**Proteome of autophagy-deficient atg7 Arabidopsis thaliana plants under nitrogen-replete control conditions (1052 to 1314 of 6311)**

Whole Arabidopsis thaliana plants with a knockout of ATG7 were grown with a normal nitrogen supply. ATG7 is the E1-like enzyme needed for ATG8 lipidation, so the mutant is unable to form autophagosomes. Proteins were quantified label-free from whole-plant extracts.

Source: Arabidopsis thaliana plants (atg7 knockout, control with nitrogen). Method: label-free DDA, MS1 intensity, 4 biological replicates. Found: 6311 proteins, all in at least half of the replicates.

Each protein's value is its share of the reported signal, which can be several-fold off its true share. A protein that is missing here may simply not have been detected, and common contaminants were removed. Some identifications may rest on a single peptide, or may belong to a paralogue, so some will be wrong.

| gene | accession | description | share (%) |
| --- | --- | --- | --- |
| At5g12110 | Q84WM9 | Elongation factor 1-beta 1 | 0.015 |
| UBP6 | Q949Y0 | Ubiquitin carboxyl-terminal hydrolase 6 | 0.015 |
| At4g28440 | O49453 | Uncharacterized protein At4g28440 | 0.015 |
| At5g15610 | AT5G15610 | Uncharacterized protein At5g15610 | 0.015 |
| RPL22C | Q9FE58 | Large ribosomal subunit protein eL22y | 0.015 |
| At1g68650 | Q9SX28 | GDT1-like protein 5 | 0.015 |
| At3g18860 | AT3G18860 | Transducin family protein / WD-40 repeat family protein | 0.015 |
| HIRD11 | Q9SLJ2 | Dehydrin HIRD11 | 0.015 |
| ALPHAC-AD | Q8LPK4 | AP-2 complex subunit alpha-2 | 0.015 |
| GSA1 | P42799 | Glutamate-1-semialdehyde 2,1-aminomutase 1, chloroplastic | 0.015 |
| At5g03100 | Q501G5 | F-box protein At5g03100 | 0.015 |
| JOX2 | Q9FFF6 | Jasmonate-induced oxygenase 2 | 0.015 |
| AT5G63620.1 | AT5G63620.1 | hexenal response 2 | 0.014 |
| PPA1 | Q93V56 | Soluble inorganic pyrophosphatase 1 | 0.014 |
| PHOS32 | Q8VYN9 | Universal stress protein PHOS32 | 0.014 |
| NIT3 | P46010 | Nitrilase 3 | 0.014 |
| VLN4 | O65570 | Villin-4 | 0.014 |
| At5g24490 | AT5G24490 | 30S ribosomal protein | 0.014 |
| SPDSYN2 | O48661 | Spermidine synthase 2 | 0.014 |
| DEK3 | Q9SUA1 | DEK domain-containing chromatin-associated protein 3 | 0.014 |
| PRP8A | Q9SSD2 | Pre-mRNA-processing-splicing factor 8A | 0.014 |
| RHD3 | P93042 | Protein ROOT HAIR DEFECTIVE 3 | 0.014 |
| FLA2 | Q9SU13 | Fasciclin-like arabinogalactan protein 2 | 0.014 |
| AOC4 | Q93ZC5 | Allene oxide cyclase 4, chloroplastic | 0.014 |
| rps11 | P56802 | Small ribosomal subunit protein uS11c | 0.014 |
| ACP4 | Q9SW21 | Acyl carrier protein 4, chloroplastic | 0.014 |
| CHLP | Q9CA67 | Geranylgeranyl diphosphate reductase, chloroplastic | 0.014 |
| At1g59960 | AT1G59960 | NADP-dependent oxidoreductase domain-containing protein | 0.014 |
| GPX1 | P52032 | Phospholipid hydroperoxide glutathione peroxidase 1, chloroplastic | 0.014 |
| UGP1 | P57751 | UTP--glucose-1-phosphate uridylyltransferase 1 | 0.014 |
| PYR4 | O04904 | Dihydroorotase, mitochondrial | 0.014 |
| HPD | P93836 | 4-hydroxyphenylpyruvate dioxygenase | 0.014 |
| At5g14260 | AT5G14260 | Uncharacterized protein At5g14260 | 0.014 |
| At2g05830 | Q9ZUG4 | Methylthioribose-1-phosphate isomerase | 0.014 |
| ALEU | Q8H166 | Thiol protease aleurain | 0.014 |
| CYCLASE1 | Q93V74 | Cyclase-like protein 1 | 0.014 |
| ERF1-2 | Q9LPV8 | Eukaryotic peptide chain release factor subunit 1-2 | 0.014 |
| CLPT2 | Q8GW78 | ATP-dependent Clp protease ATP-binding subunit CLPT2, chloroplastic | 0.014 |
| UGT88A1 | Q9LK73 | UDP-glycosyltransferase 88A1 | 0.014 |
| AARE | Q84LM4 | Acylamino-acid-releasing enzyme | 0.014 |
| LHCB4.2 | Q9XF88 | Chlorophyll a-b binding protein CP29.2, chloroplastic | 0.014 |
| PSAF | Q9SHE8 | Photosystem I reaction center subunit III, chloroplastic | 0.014 |
| CCaP2 | O65370 | Cytosolic calcium-binding protein 2 | 0.014 |
| At3g17940 | AT3G17940 | Aldose 1-epimerase | 0.014 |
| CAMTA5 | O23463 | Calmodulin-binding transcription activator 5 | 0.014 |
| CAD7 | Q02971 | Cinnamyl alcohol dehydrogenase 7 | 0.014 |
| PDIL2-3 | O48773 | Protein disulfide-isomerase 2-3 | 0.014 |
| THF1 | Q9SKT0 | Protein THYLAKOID FORMATION 1, chloroplastic | 0.014 |
| BFRUCT4 | Q39041 | Acid beta-fructofuranosidase 4, vacuolar | 0.014 |
| RPL29 | Q9FJP3 | Large ribosomal subunit protein uL29c | 0.014 |
| HXK1 | Q42525 | Hexokinase-1 | 0.014 |
| NSF | Q9M0Y8 | Vesicle-fusing ATPase | 0.014 |
| TSA1 | Q42529 | Tryptophan synthase alpha chain, chloroplastic | 0.014 |
| VHA-D | Q9XGM1 | V-type proton ATPase subunit D | 0.014 |
| SPP2 | Q9SJ66 | Probable sucrose-phosphatase 2 | 0.014 |
| QCR7-1 | Q9SUU5 | Cytochrome b-c1 complex subunit 7-1, mitochondrial | 0.014 |
| ECR1 | O65041 | NEDD8-activating enzyme E1 catalytic subunit | 0.014 |
| MFP2 | Q9ZPI5 | Peroxisomal fatty acid beta-oxidation multifunctional protein MFP2 | 0.014 |
| PNSL5 | Q9ASS6 | Photosynthetic NDH subunit of lumenal location 5, chloroplastic | 0.014 |
| MES2 | O80476 | Methylesterase 2 | 0.014 |
| SKP1A | Q39255 | SKP1-like protein 1A | 0.014 |
| CPK3 | Q42479 | Calcium-dependent protein kinase 3 | 0.014 |
| At3g49470 | Q94JX9 | Nascent polypeptide-associated complex subunit alpha-like protein 2 | 0.014 |
| HSK | Q8L7R2 | Homoserine kinase | 0.014 |
| IMPA1 | Q96321 | Importin subunit alpha-1 | 0.014 |
| RANBP1A | Q9LMK7 | Ran-binding protein 1 homolog a | 0.014 |
| RPS14B | Q9CAX6 | Small ribosomal subunit protein uS11y | 0.014 |
| ATPC1 | Q01908 | ATP synthase gamma chain 1, chloroplastic | 0.013 |
| At5g17530 | AT5G17530 | phosphoglucomutase (alpha-D-glucose-1,6-bisphosphate-dependent) | 0.013 |
| At5g66530 | AT5G66530 | glucose-6-phosphate 1-epimerase | 0.013 |
| GLN1-1 | Q56WN1 | Glutamine synthetase cytosolic isozyme 1-1 | 0.013 |
| VIK | Q9XI87 | Serine/threonine-protein kinase VIK | 0.013 |
| AHASS1 | Q93YZ7 | Acetolactate synthase small subunit 1, chloroplastic | 0.013 |
| At2g37690 | AT2G37690 | phosphoribosylaminoimidazole carboxylase | 0.013 |
| At5g48480 | Q9LV66 | Uncharacterized protein At5g48480 | 0.013 |
| At1g56110 | AT1G56110 | homolog of nucleolar protein NOP56 | 0.013 |
| BTF3 | Q9SMW7 | Basic transcription factor 3 | 0.013 |
| NAD-ME1 | Q9SIU0 | NAD-dependent malic enzyme 1, mitochondrial | 0.013 |
| rps15 | P56805 | Small ribosomal subunit protein uS15c | 0.013 |
| FOLD4 | O65271 | Bifunctional protein FolD 4, chloroplastic | 0.013 |
| PFK5 | Q8VYN6 | ATP-dependent 6-phosphofructokinase 5, chloroplastic | 0.013 |
| SEC13B | O64740 | Protein transport protein SEC13 homolog B | 0.013 |
| SQD1 | O48917 | UDP-sulfoquinovose synthase, chloroplastic | 0.013 |
| RPS6A | O48549 | Small ribosomal subunit protein eS6z | 0.013 |
| EIF(ISO)4E | O04663 | Eukaryotic translation initiation factor isoform 4E | 0.013 |
| NTF2A | Q9FZK4 | Nuclear transport factor 2A | 0.013 |
| UGT89C1 | Q9LNE6 | Flavonol 7-O-rhamnosyltransferase | 0.013 |
| AT5G17070.1 | AT5G17070.1 |  | 0.013 |
| PUB1 | Q9LF41 | Probable ubiquitin conjugation factor E4 | 0.013 |
| AGP31 | Q9FZA2 | Non-classical arabinogalactan protein 31 | 0.013 |
| EMB86 | Q9FFC7 | Alanine--tRNA ligase, chloroplastic/mitochondrial | 0.013 |
| GSDA | Q94BU8 | Guanosine deaminase | 0.013 |
| DEGP2 | O82261 | Protease Do-like 2, chloroplastic | 0.013 |
| LTA3 | Q0WQF7 | Dihydrolipoyllysine-residue acetyltransferase component 1 of pyruvate dehydrogenase complex, mitochondrial | 0.013 |
| RBOHJ | Q9LZU9 | Putative respiratory burst oxidase homolog protein J | 0.013 |
| RPL14A | Q9SIM4 | Large ribosomal subunit protein eL14z | 0.013 |
| RPS10 | Q9LK61 | Small ribosomal subunit protein uS10c | 0.013 |
| AT3G19830.4 | AT3G19830.4 |  | 0.013 |
| At1g27020 | AT1G27020 | 2-oxoadipate dioxygenase/decarboxylase | 0.013 |
| BRR2A | Q9SYP1 | DExH-box ATP-dependent RNA helicase DExH12 | 0.013 |
| LHCA3 | Q9SY97 | Photosystem I chlorophyll a/b-binding protein 3-1, chloroplastic | 0.013 |
| CML27 | Q9LE22 | Probable calcium-binding protein CML27 | 0.013 |
| At1g11930 | AT1G11930 | Pyridoxal phosphate homeostasis protein | 0.013 |
| UGT75D1 | O23406 | UDP-glycosyltransferase 75D1 | 0.013 |
| AT1G15140.1 | AT1G15140.1 | FERREDOXIN-NADP(+) OXIDOREDUCTASE -LIKE | 0.013 |
| AT1G29310.1 | AT1G29310.1 |  | 0.013 |
| RPS25B | Q9SIK2 | Small ribosomal subunit protein eS25y | 0.013 |
| IMDH2 | P93832 | 3-isopropylmalate dehydrogenase 2, chloroplastic | 0.013 |
| TL17 | P81760 | Thylakoid lumenal 17.4 kDa protein, chloroplastic | 0.013 |
| CBBY | Q94K71 | CBBY-like protein | 0.013 |
| rpl14 | P56792 | Large ribosomal subunit protein uL14c | 0.013 |
| LOX1 | Q06327 | Linoleate 9S-lipoxygenase 1 | 0.013 |
| AT2G26740.1 | AT2G26740.1 | soluble epoxide hydrolase | 0.013 |
| RABC1 | O23657 | Ras-related protein RABC1 | 0.013 |
| At5g22580 | Q9FK81 | Stress-response A/B barrel domain-containing protein At5g22580 | 0.013 |
| NTF2 | Q9FME2 | Nuclear transport factor 2 | 0.013 |
| AT1G49670.2 | AT1G49670.2 |  | 0.013 |
| HISN1A | Q9S762 | ATP phosphoribosyltransferase 1, chloroplastic | 0.013 |
| At3g57890 | AT3G57890 | TBCC domain-containing protein 1 | 0.013 |
| CLPP3 | Q9SXJ6 | ATP-dependent Clp protease proteolytic subunit 3, chloroplastic | 0.013 |
| MRF3 | Q8W4Q4 | MA3 DOMAIN-CONTAINING TRANSLATION REGULATORY FACTOR 3 | 0.013 |
| CSP2 | Q41188 | Cold shock protein 2 | 0.013 |
| RPS27D | Q8L953 | Small ribosomal subunit protein eS27w | 0.013 |
| FER3 | Q9LYN2 | Ferritin-3, chloroplastic | 0.013 |
| KAS2 | Q9C9P4 | 3-oxoacyl-[acyl-carrier-protein] synthase II, chloroplastic | 0.013 |
| ASD1 | Q9SG80 | Alpha-L-arabinofuranosidase 1 | 0.013 |
| DIT1 | Q9LXV3 | Dicarboxylate transporter 1, chloroplastic | 0.013 |
| IGMT5 | Q9SRD4 | Indole glucosinolate O-methyltransferase 5 | 0.012 |
| At4g39280 | Q9T034 | Phenylalanine--tRNA ligase alpha subunit, cytoplasmic | 0.012 |
| SBT1.7 | O65351 | Subtilisin-like protease SBT1.7 | 0.012 |
| TPL | Q94AI7 | Protein TOPLESS | 0.012 |
| At5g13980 | Q8LPJ3 | Probable alpha-mannosidase At5g13980 | 0.012 |
| ABCI6 | Q9CAF5 | ABC transporter I family member 6, chloroplastic | 0.012 |
| At5g14910 | AT5G14910 | AT5g14910/F2G14_30 | 0.012 |
| At5g11770 | Q42577 | NADH dehydrogenase [ubiquinone] iron-sulfur protein 7, mitochondrial | 0.012 |
| RPL37A | Q8LFH7 | Large ribosomal subunit protein eL37z | 0.012 |
| JAL35 | O04309 | Jacalin-related lectin 35 | 0.012 |
| LHCB4.1 | Q07473 | Chlorophyll a-b binding protein CP29.1, chloroplastic | 0.012 |
| At2g21620 | AT2G21620 | RESPONSIVE TO DESICCATION 2 | 0.012 |
| At5g38830 | B3LFA4 | Cysteine--tRNA ligase 2, cytoplasmic | 0.012 |
| CWINV1 | Q43866 | Beta-fructofuranosidase, insoluble isoenzyme CWINV1 | 0.012 |
| TPT | Q9ZSR7 | Triose phosphate/phosphate translocator TPT, chloroplastic | 0.012 |
| RPL18 | Q9SX68 | Large ribosomal subunit protein uL18c | 0.012 |
| RPS15AD | Q9LX88 | Small ribosomal subunit protein uS8x | 0.012 |
| EIF4A3 | Q94A52 | Eukaryotic initiation factor 4A-III homolog | 0.012 |
| PAT1 | Q02166 | Anthranilate phosphoribosyltransferase, chloroplastic | 0.012 |
| At4g29120 | Q9SZE1 | Probable 3-hydroxyisobutyrate dehydrogenase-like 1, mitochondrial | 0.012 |
| At1g62780 | AT1G62780 | Dimethylallyl, adenosine tRNA methylthiotransferase | 0.012 |
| PAL1 | P35510 | Phenylalanine ammonia-lyase 1 | 0.012 |
| CBR1 | Q9ZNT1 | NADH--cytochrome b5 reductase 1 | 0.012 |
| P67 | Q8GWE0 | Pentatricopeptide repeat-containing protein At4g16390, chloroplastic | 0.012 |
| At5g06060 | Q9LHT0 | Tropinone reductase homolog At5g06060 | 0.012 |
| BCCP1 | Q42533 | Biotin carboxyl carrier protein of acetyl-CoA carboxylase 1, chloroplastic | 0.012 |
| At1g76140 | AT1G76140 | Prolyl endopeptidase | 0.012 |
| At5g58490 | AT5G58490 | NAD-dependent epimerase/dehydratase domain-containing protein | 0.012 |
| HSP90-1 | P27323 | Heat shock protein 90-1 | 0.012 |
| WDR12 | Q9LF27 | Ribosome biogenesis protein WDR12 homolog | 0.012 |
| ASE2 | Q9STG9 | Amidophosphoribosyltransferase 2, chloroplastic | 0.012 |
| SUMO2 | Q9FLP6 | Small ubiquitin-related modifier 2 | 0.012 |
| OVA3 | Q9FEA2 | Glutamate--tRNA ligase, chloroplastic/mitochondrial | 0.012 |
| At5g52840 | Q9FLX7 | Probable NADH dehydrogenase [ubiquinone] 1 alpha subcomplex subunit 5, mitochondrial | 0.012 |
| At5g57330 | AT5G57330 | glucose-6-phosphate 1-epimerase | 0.012 |
| At3g12050 | AT3G12050 | Uncharacterized protein At3g12050 | 0.012 |
| At4g02580 | O22769 | NADH dehydrogenase [ubiquinone] flavoprotein 2, mitochondrial | 0.012 |
| AIM1 | Q9ZPI6 | Peroxisomal fatty acid beta-oxidation multifunctional protein AIM1 | 0.012 |
| VCS | Q9LTT8 | Enhancer of mRNA-decapping protein 4 | 0.012 |
| GAMMACAL1 | Q9FMV1 | Gamma carbonic anhydrase-like 1, mitochondrial | 0.012 |
| AT5G59613.2 | AT5G59613.2 |  | 0.012 |
| GSTU26 | Q9SHH8 | Glutathione S-transferase U26 | 0.012 |
| TIM | Q9SKP6 | Triosephosphate isomerase, chloroplastic | 0.012 |
| RPL18AC | Q9LUD4 | Large ribosomal subunit protein eL20x | 0.012 |
| STR16 | Q39129 | Thiosulfate sulfurtransferase 16, chloroplastic | 0.012 |
| PCS1 | Q9S7Z3 | Glutathione gamma-glutamylcysteinyltransferase 1 | 0.012 |
| At5g20060 | AT5G20060 | Alpha/beta-Hydrolases superfamily protein | 0.012 |
| At3g22120 | AT3G22120 | cell wall-plasma membrane linker protein | 0.012 |
| KING1 | Q8LBB2 | SNF1-related protein kinase regulatory subunit gamma-1 | 0.012 |
| CCT6B | Q8L7N0 | T-complex protein 1 subunit zeta 2 | 0.012 |
| ERD10 | P42759 | Dehydrin ERD10 | 0.012 |
| OPR1 | Q8LAH7 | 12-oxophytodienoate reductase 1 | 0.012 |
| AT1G56050.1 | AT1G56050.1 |  | 0.012 |
| RBP45C | Q93W34 | Polyadenylate-binding protein RBP45C | 0.012 |
| ARP2 | P22738 | Large ribosomal subunit protein uL3y | 0.012 |
| XTH7 | Q8LER3 | Probable xyloglucan endotransglucosylase/hydrolase protein 7 | 0.012 |
| At5g42850 | Q9FMN4 | Thioredoxin-like protein Clot | 0.012 |
| GRXS16 | Q8H7F6 | Bifunctional monothiol glutaredoxin-S16, chloroplastic | 0.012 |
| UBC28 | Q94F47 | Ubiquitin-conjugating enzyme E2 28 | 0.012 |
| RPL17 | Q9M385 | Large ribosomal subunit protein bL17c | 0.012 |
| At2g44640 | AT2G44640 | Expressed protein | 0.012 |
| SR34A | A2RVS6 | Serine/arginine-rich splicing factor SR34A | 0.012 |
| PPC3-1.2 | Q9SIU8 | Probable protein phosphatase 2C 20 | 0.012 |
| CYFBP | Q9MA79 | Fructose-1,6-bisphosphatase, cytosolic | 0.012 |
| GLTP1 | O22797 | Glycolipid transfer protein 1 | 0.012 |
| SEC24B | Q9M291 | Protein transport protein SEC24 B | 0.012 |
| At2g20760 | Q9SKU1 | Clathrin light chain 1 | 0.012 |
| CER2 | Q39048 | Protein ECERIFERUM 2 | 0.012 |
| DDI1 | Q1EBV4 | Protein DNA-DAMAGE INDUCIBLE 1 | 0.012 |
| GDPDL3 | Q9SZ11 | Glycerophosphodiester phosphodiesterase GDPDL3 | 0.011 |
| RHM2 | Q9LPG6 | Trifunctional UDP-glucose 4,6-dehydratase/UDP-4-keto-6-deoxy-D-glucose 3,5-epimerase/UDP-4-keto-L-rhamnose-reductase RHM2 | 0.011 |
| NBR1 | Q9SB64 | Protein NBR1 homolog | 0.011 |
| CHLH | Q9FNB0 | Magnesium-chelatase subunit ChlH, chloroplastic | 0.011 |
| NIA1 | P11832 | Nitrate reductase [NADH] 1 | 0.011 |
| psbC | P56778 | Photosystem II CP43 reaction center protein | 0.011 |
| LFNR2 | Q8W493 | Ferredoxin--NADP reductase, leaf isozyme 2, chloroplastic | 0.011 |
| IMDH3 | Q9SA14 | 3-isopropylmalate dehydrogenase 3, chloroplastic | 0.011 |
| GLB1 | Q9ZST4 | Nitrogen regulatory protein P-II homolog | 0.011 |
| PAA2 | O81147 | Proteasome subunit alpha type-6-B | 0.011 |
| At1g73230 | Q9CAT7 | Nascent polypeptide-associated complex subunit beta | 0.011 |
| MCCA | Q42523 | Methylcrotonoyl-CoA carboxylase subunit alpha, mitochondrial | 0.011 |
| B''BETA | Q5QIT3 | Serine/threonine protein phosphatase 2A regulatory subunit B''beta | 0.011 |
| At5g49110 | AT5G49110 | Fanconi anemia group I-like protein | 0.011 |
| HO1 | O48782 | Heme oxygenase 1, chloroplastic | 0.011 |
| RABA1A | P28185 | Ras-related protein RABA1a | 0.011 |
| PPA2 | P21216 | Soluble inorganic pyrophosphatase 2 | 0.011 |
| At1g28350 | F4HWL4 | Tyrosine--tRNA ligase 2, cytoplasmic | 0.011 |
| AP4M | Q9SB50 | AP-4 complex subunit mu | 0.011 |
| STY46 | F4JTP5 | Serine/threonine-protein kinase STY46 | 0.011 |
| RBP45B | Q9SAB3 | Polyadenylate-binding protein RBP45B | 0.011 |
| At5g44720 | AT5G44720 | (thale cress) hypothetical protein | 0.011 |
| AT5G38530.1 | AT5G38530.1 | tryptophan synthase beta type 2 | 0.011 |
| AHA1 | P20649 | ATPase 1, plasma membrane-type | 0.011 |
| DJ1B | Q9MAH3 | Protein DJ-1 homolog B | 0.011 |
| PER23 | O80912 | Peroxidase 23 | 0.011 |
| MTK | Q9C6D2 | Methylthioribose kinase | 0.011 |
| HDT3 | Q9LZR5 | Histone deacetylase HDT3 | 0.011 |
| PER37 | Q9LDN9 | Peroxidase 37 | 0.011 |
| PUMP1 | O81845 | Mitochondrial uncoupling protein 1 | 0.011 |
| At5g47190 | Q8RXX5 | Large ribosomal subunit protein bL19cy | 0.011 |
| At3g62010 | AT3G62010 | Metal ion-binding protein | 0.011 |
| CYP38 | Q9SSA5 | Peptidyl-prolyl cis-trans isomerase CYP38, chloroplastic | 0.011 |
| At5g59250 | Q0WWW9 | D-xylose-proton symporter-like 3, chloroplastic | 0.011 |
| UEV1C | Q9SJ44 | Ubiquitin-conjugating enzyme E2 variant 1C | 0.011 |
| CHI-B | P19171 | Basic endochitinase B | 0.011 |
| ASNAP2 | Q9SPE6 | Alpha-soluble NSF attachment protein 2 | 0.011 |
| At3g45190 | AT3G45190 | SIT4 phosphatase-associated family protein | 0.011 |
| AT5G08540.1 | AT5G08540.1 |  | 0.011 |
| CYC1-1 | Q9LK29 | Cytochrome c1 1, heme protein, mitochondrial | 0.011 |
| UGD4 | Q9FM01 | UDP-glucose 6-dehydrogenase 4 | 0.011 |
| At1g02150 | Q8LPS6 | Pentatricopeptide repeat-containing protein At1g02150 | 0.011 |
| MET1 | Q94BS2 | Protein MET1, chloroplastic | 0.011 |
| AAO2 | Q7G192 | Indole-3-acetaldehyde oxidase | 0.011 |
| PNP1 | Q8GZQ3 | Polyribonucleotide nucleotidyltransferase 1, chloroplastic | 0.011 |
| SDH2-1 | Q8LBZ7 | Succinate dehydrogenase [ubiquinone] iron-sulfur subunit 1, mitochondrial | 0.011 |
| NOP5-2 | Q9MAB3 | Probable nucleolar protein 5-2 | 0.011 |
| SKU5 | Q9SU40 | Monocopper oxidase-like protein SKU5 | 0.011 |
| CRYD | Q84KJ5 | Cryptochrome DASH, chloroplastic/mitochondrial | 0.011 |
| PURA1 | Q9SKZ1 | Transcription factor Pur-alpha 1 | 0.011 |
| At1g75280 | P52577 | Isoflavone reductase homolog P3 | 0.011 |
| IGPS | P49572 | Indole-3-glycerol phosphate synthase, chloroplastic | 0.011 |
| JAL41 | Q9FGC5 | Jacalin-related lectin 41 | 0.011 |
| PUR5 | Q05728 | Phosphoribosylformylglycinamidine cyclo-ligase, chloroplastic | 0.011 |
| ALDH3F1 | Q70E96 | Aldehyde dehydrogenase family 3 member F1 | 0.011 |
| CYP83A1 | P48421 | Cytochrome P450 83A1 | 0.011 |
| CPN60B3 | C0Z361 | Chaperonin 60 subunit beta 3, chloroplastic | 0.011 |
| At2g39080 | AT2G39080 | EMBRYO DEFECTIVE 2799 | 0.011 |
| SSU2 | Q9ZW84 | 3-isopropylmalate dehydratase small subunit 2 | 0.011 |
| PATL1 | Q56WK6 | Patellin-1 | 0.011 |
| CYN | O22683 | Cyanate hydratase | 0.011 |
| At1g76010 | AT1G76010 | Uncharacterized protein At1g76010 | 0.011 |
| At3g57050 | P53780 | Cystathionine beta-lyase, chloroplastic | 0.011 |
| At3g60450 | AT3G60450 | Phosphoglycerate mutase family protein | 0.011 |
| TOC75-3 | Q9STE8 | Protein TOC75-3, chloroplastic | 0.011 |
| At2g35410 | AT2G35410 | Putative chloroplast RNA binding protein | 0.011 |
| At4g13200 | Q8LDV3 | Uncharacterized protein At4g13200, chloroplastic | 0.011 |